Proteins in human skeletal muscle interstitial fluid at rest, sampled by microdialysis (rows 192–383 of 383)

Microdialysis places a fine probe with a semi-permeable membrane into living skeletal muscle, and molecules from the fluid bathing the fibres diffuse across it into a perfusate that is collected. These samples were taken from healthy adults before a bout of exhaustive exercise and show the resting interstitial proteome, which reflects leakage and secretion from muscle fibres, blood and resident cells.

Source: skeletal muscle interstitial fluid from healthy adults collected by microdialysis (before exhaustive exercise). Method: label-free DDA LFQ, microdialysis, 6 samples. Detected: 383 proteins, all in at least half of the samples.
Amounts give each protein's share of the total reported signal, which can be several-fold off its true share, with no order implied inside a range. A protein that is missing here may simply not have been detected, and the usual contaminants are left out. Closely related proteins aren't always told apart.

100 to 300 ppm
* ACP1
* ACSL1
* ACYP1
* AKR1B1
* ANG
* ANXA2/ANXA2P2
* APOC3
* ARHGDIA
* ATP2A1
* B4DKV4, cDNA FLJ60647, highly similar to Keratin, type II cytoskeletal 6B
* BIN2
* CAMP
* CFL2
* CKMT2
* CLC
* COL1A1
* CP
* CRIP1
* CTTN
* CZIB
* DYNLL2/DYNLL1
* EEF2
* ENO3
* FABP4
* FKBP3
* GC
* HCLS1
* HINT1
* HNRNPA1
* HNRNPA2B1
* HNRNPU
* HP
* HSP90AB1
* HSPB7
* IGHG2
* ITIH2
* LCN2
* LDHA
* LSP1
* MPP1
* MSN
* MYOZ2
* NDRG2
* NEXN
* NUTF2
* OBSCN
* PDLIM1
* PFN2
* PGK1
* PRDX6
* Q14215, Nebulin
* Q6ZQU3, cDNA FLJ46889 fis, clone UTERU3017995, highly similar to Homo sapiens likely ortholog of rat p47 (p47)
* RPL13
* RPL24
* RPL4
* RYR1
* S100A12
* S100A4
* SELENOW
* SERBP1
* SERPINC1
* SERPINF1
* SERPINF2
* SLC4A1
* SYNM
* TGM2
* TPT1
* TXNDC17
* UBE2L3
* UFM1
* USP14

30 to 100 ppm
* A1BG
* ABHD14B
* ACTN3
* ADD1
* ADD2
* AFM
* AMBP
* ANXA1
* APOE
* APOL1
* ARHGAP18
* ATP5F1A
* BOLA2
* CARHSP1
* CASQ1
* CAST
* CAVIN1
* CFB
* CHMP4B
* CIRBP
* CMBL
* COL1A2
* COL6A3
* CSRP1
* CYB5A
* CYB5R1
* DBN1
* DBNL
* DMD
* DSP
* EDF1
* EIF1/EIF1B
* EIF1AX/EIF1AY
* EIF5A/EIF5A2/EIF5AL1
* FABP5
* FHOD1
* FYB
* GDI2
* GSTP1
* HMGN1
* HSPA1A/HSPA1B
* HSPD1
* IDI2
* IGHM
* LCP1
* LDHB
* LGALSL
* LMOD3
* LTF
* MDH1
* MLIP
* MNDA
* NCL
* NEDD8
* PCMT1
* PECAM1
* PGAM2
* PITHD1
* PLIN1
* PPIB
* PRDX5
* PTBP1
* RAB7A
* RAD23A
* RPL17
* RPL23A
* RPL36AL/RPL36A
* RPL7A
* RPS19
* RPS20
* S100A11
* SAA1
* SELENBP1
* SERPINB1
* SNAP23
* STBD1
* STIM1
* STIP1
* SUMO2/SUMO4
* SYNPO2L
* THBS1
* TJP2
* TKT
* TMEM40
* UBE2N/UBE2NL
* UBE2V1
* VAMP8
* VAPA
* WDR44
* YBX1
* YWHAB
* YWHAE
* YWHAG

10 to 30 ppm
* ACADVL
* ACTN4
* ARHGAP45
* BLMH
* CHCHD3
* GGCT
* GRB2
* GSTO1
* HMFT1766
* HNRNPD
* HSPA2
* IRAG1
* JUP
* LGALS3
* LMCD1
* MTDH
* NME1
* PERM1
* PGM1
* PPIL1
* PSMD9
* PVALB
* SERPINA6
* SVIL
* TBCA
* TCP1

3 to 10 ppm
* HSPA5

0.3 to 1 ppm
* SEMG2